Homo sapiens TULP3 (Tubby-related protein 3)

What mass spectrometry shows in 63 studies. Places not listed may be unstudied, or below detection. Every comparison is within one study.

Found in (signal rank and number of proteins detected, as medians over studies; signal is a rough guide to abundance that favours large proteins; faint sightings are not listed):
* 2-cell embryo | no. 1500 of 6100 (1 study)
* germinal vesicle oocytes | no. 2100 of 6000 (1 study)
* Flp-In 293 cells | no. 2800 of 7700 (1 study)
* HFFF-TERT fibroblasts (Homo sapiens with human cytomegalovirus) | no. 3200 of 5800 (1 study)
* K029A cells | no. 3500 of 6600 (1 study)
* HCT-15 cells | no. 3200 of 5400 (1 study)
* blastocyst | no. 3300 of 5800 (1 study)
* HFFF2 cells | no. 3800 of 6700 (1 study)
* HEK293T cells | no. 4200 of 7600 (3 studies, 3600 to 6300)
* Hs 578T cells | no. 3700 of 5500 (1 study)
* mesenchymal stem cells | no. 4000 of 6300 (1 study)
* HEK293 Flp-In cells | no. 4700 of 8400 (1 study)
* MCF-7 cells | no. 4500 of 7400 (1 study)
* cancer cell lines | no. 4400 of 7300 (1 study)
* A431 cells | no. 4700 of 8000 (2 studies, 4500 to 4900)
* mesangial cells | no. 4300 of 6800 (1 study)
* induced pluripotent stem cells | no. 5200 of 9600 (3 studies, 4000 to 6000)
* IMR-90 cells | no. 4600 of 7500 (1 study)
* valve interstitial cells | no. 4700 of 7600 (1 study)
* LPS141 cells | no. 4900 of 8200 (1 study)
* articular chondrocytes | no. 4700 of 7200 (1 study)
* LS1034 cells | no. 4900 of 7900 (1 study)
* MIA PaCa-2 cells | no. 4900 of 7800 (2 studies, 4200 to 5600)
* HFFF2 cells (Homo sapiens with Human betaherpesvirus 5) | no. 4700 of 6800 (1 study)
* NCI-H1975 cells | no. 5100 of 7900 (1 study)
* Jurkat cells | no. 5000 of 7500 (3 studies, 4400 to 5300)
* SK-MEL-2 cells | no. 5400 of 8000 (1 study)
* BLM cells | no. 5200 of 7700 (1 study)
* melanoma cells | no. 5200 of 7400 (1 study)
* U2OS cells | no. 5800 of 9300 (2 studies, 4700 to 6900)
* MD55A3 cells | no. 5300 of 7700 (1 study)
* LS180 cells | no. 6400 of 11000 (1 study)
* embryoid bodies | no. 6000 of 9500 (1 study)
* PSN1 cells | no. 6000 of 8900 (1 study)
* DLD-1 cells | no. 6100 of 9300 (2 studies, 6000 to 6200)
* SK-MEL-28 cells | no. 7400 of 11000 (1 study)
* HCT116 cells | no. 7600 of 11000 (1 study)

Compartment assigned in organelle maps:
* nucleus | NCI-H1975 cells

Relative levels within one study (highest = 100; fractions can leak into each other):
* BT-549 cells 100, HCC1569 cells 78, HCC1187 cells 78, SK-BR-3 cells 72, down to LCC2 cells 49
* BT-549 cells 100, MDA-MB-231 cells 75, HCC1937 cells 71, MDA-MB-453 cells 65, down to MDA-MB-468 cells 51
* Jurkat cells 100, ALL-PO cells 76, MOLT-3 cells 76, A3 cells 75, down to MHH-CALL-4 cells 34
* HLE cells 100, HLF cells 90, Hep3B cells 32, PLC/PRF/5 cells 28, down to SNU-182 cells 7

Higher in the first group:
* ITM2B knockdown vs control, in migrasomes purified from human 786-O renal carcinoma cells: 2.1-fold (n=3)
* LPS (24 h) vs untreated, in differentiated polarized monolayers of human ARPE-19 cells: 1.3-fold (n=3)
* FBL knockdown vs scrambled control, 48 h, in cultured human cells: 1.9-fold (n=3)
* gefitinib-resistant HCC827/GR vs parental HCC827, in human HCC827 lung adenocarcinoma cells: quantified only in GR resistant (n=3)
* TGFB1 (10 ng/mL, 48 h) vs untreated, in human HCCLM3 hepatocellular carcinoma cells: 2.9-fold (n=3)
* MLN4924 (2 µM, 24 h) vs DMSO, in human HEK293T cells: 1.8-fold (n=3)
* day 4 of differentiation vs day 0 iPSCs, in human Ff-I01 iPSCs differentiated into hepatocyte-like cells in 2D culture: 1.9-fold (n=2)
* day 7 of differentiation vs day 0 iPSCs, in human Ff-I01 iPSCs differentiated into hepatocyte-like cells in 2D culture: 2.7-fold (n=3)
* day 9 of differentiation vs day 0 iPSCs, in human Ff-I01 iPSCs differentiated into hepatocyte-like cells in 2D culture: 1.8-fold (n=3)
* doxycycline-induced CDS2 knockout vs DMSO vehicle, in human MP41 uveal melanoma cells expressing Cas9 with a doxycycline-inducible CDS2 sgRNA: 1.5-fold (n=3)
* 10 µM TBBPA vs DMSO (8 days), in in vitro differentiated human SGBS adipocytes: 5.7-fold (n=4)
* 10 µM TCBPA vs DMSO (8 days), in in vitro differentiated human SGBS adipocytes: 2.3-fold (n=4)
* acidic pH 6.4 vs pH 7.4, both in hypoxia, in human SW1222 colorectal cancer cells: 2.1-fold (n=3)
* H2O2 (60 min) vs untreated, in chromatin fraction of human U2OS cells: 2-fold (n=4)

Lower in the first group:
* riboflavin-deficient vs 1 µM riboflavin medium, 144 h, in human A375 melanoma cells: 1.6-fold (n=5)
* A. baumannii outer membrane vesicles (100 μg/ml, 3 h) vs PBS, in human A549 lung epithelial cells: 1.6-fold (n=5)
* CB039 (24 h) vs DMSO, in human HCT-116 colon cancer cells: quantified only in DMSO (n=4)
* CB093 (24 h) vs DMSO, in human HCT-116 colon cancer cells: quantified only in DMSO (n=4)
* TSPAN3 overexpression vs CD63 overexpression, in extracellular vesicles from human HEK-293T cells: 1.6-fold (n=3)
* narciclasine (24 h) vs DMSO, in human HMC3 microglial cells: 1.8-fold (n=3)
* Torin2 (24 h) vs DMSO, in human HMC3 microglial cells: 1.5-fold (n=3)
* induced hepatocytes vs iPSCs, both control, in induced hepatocytes differentiated from human iPSCs in culture vs human induced pluripotent stem cells: quantified only in iPSC control (n=5)
* day 1 vs day 0 of neuronal differentiation, in H9 human embryonic stem cells differentiating into induced neurons by NGN2 induction: 2.9-fold (n=2)
* day 2 vs day 0 of neuronal differentiation, in H9 human embryonic stem cells differentiating into induced neurons by NGN2 induction: 2.4-fold (n=2)
* day 4 vs day 0 of neuronal differentiation, in H9 human embryonic stem cells differentiating into induced neurons by NGN2 induction: 2.5-fold (n=2)
* day 6 vs day 0 of neuronal differentiation, in H9 human embryonic stem cells differentiating into induced neurons by NGN2 induction: 2.1-fold (n=2); this study has 3 more such comparisons
* iPSC 201B7 vs parental dermal fibroblasts, in human induced pluripotent stem cells 201B7 vs human dermal fibroblasts HDF1388 in culture: 1.9-fold (n=3)
* JC polyomavirus infection (day 28) vs mock infection, in small extracellular vesicles from the supernatant of human iPSC-derived astrocytes: 1.7-fold (n=4)
* chronic BRAF-inhibitor resistant vs parental, both DMSO-treated, in human K029A melanoma cells: 1.7-fold (n=3)
* WEHI-092 (10 µM, 24 h) vs DMSO, in human MDA-MB-231 breast cancer cells: 1.5-fold (n=5)
* WEHI-092 (24 h) vs DMSO, in human MDA-MB-231 breast cancer cells: 1.5-fold (n=5)
* 5 uM brequinar (7 days) vs DMSO, in human PaTu-8902 pancreatic cancer cells: 1.3-fold (n=3)
* differentiation for 10 days vs undifferentiated, wild type, in human SH-SY5Y neuroblastoma cells: 2-fold (n=3)

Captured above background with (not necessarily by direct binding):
* Kir2.1 wild-type BioID vs transmembrane control BioID, in BirA*-FLAG bait BioID streptavidin pull-downs from human Flp-In T-REx 293 cells: quantified only in Kir2.1 WT (n=3)
* LCA5 pull-down vs RAF1 control pull-down, in TTC30A/B double knockout cells, in Strep/FLAG-tag pull-downs from human HEK293T cells: quantified only in double-KO LCA5 (n=4)

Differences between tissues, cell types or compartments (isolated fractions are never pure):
* HLE cells vs PH5CH hepatocytes, in Homo sapiens: 3.3-fold higher (n=3)
* 30,000 g pellet vs 10,000 g pellet, in extracellular vesicles from conditioned medium of human Jurkat cells: 2.2-fold higher (n=3)
* 100,000 g pellet vs 10,000 g pellet, in extracellular vesicles from conditioned medium of human Jurkat cells: 2.8-fold higher (n=3)
* nucleus vs whole cell input, in human neural stem cells: 1.7-fold higher (n=4)
* extracellular vesicles vs whole cell lysate, in Homo sapiens trophectoderm stem cells: quantified only in EVs (n=6)

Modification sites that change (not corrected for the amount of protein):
* S9 phosphorylation (O75386): 10% serum (10 min) vs untreated, in human cardiac myocytes (HCM) in culture: 1.8-fold lower (n=4)
* S9 phosphorylation (O75386): 10% serum (10 min) vs untreated, in human HepG2 cells: 21-fold lower (n=4)
* S9 phosphorylation (O75386): LB-100 (4 µM, 12 h) vs untreated, in human SW-480 colorectal adenocarcinoma cells: 2-fold higher (n=4)